## Exocyst complex component 5 (SEC10) in Oryza sativa [Q2QV94]

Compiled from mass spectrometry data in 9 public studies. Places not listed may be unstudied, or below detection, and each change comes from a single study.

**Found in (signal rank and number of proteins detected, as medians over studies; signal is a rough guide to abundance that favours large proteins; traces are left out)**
• anther: #360 of 1700 (1 study)
• shoot (Oryza sativa with Rhizoctonia solani): #1300 of 4300 (1 study)
• shoot: #1300 of 4300 (1 study)
• seed: #2200 of 6000 (1 study)
• leaf: #2300 of 6200 (5 studies, 940 to 2600)
• leaf (Oryza sativa with Magnaporthe oryzae): #1600 of 2300 (1 study)
• seedling: #2800 of 4200 (1 study)

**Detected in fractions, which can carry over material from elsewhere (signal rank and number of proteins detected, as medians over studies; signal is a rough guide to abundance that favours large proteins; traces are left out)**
• leaf sheath, plasma membrane: #120 of 1900 (1 study)
• etiolated seedling, plasma membrane: #150 of 1500 (1 study)
• leaf, plasma membrane: #250 of 2000 (1 study)
• shoot, extracellular vesicles: #570 of 3900 (1 study)
• shoot, extracellular vesicles (Oryza sativa with Rhizoctonia solani): #540 of 3300 (1 study)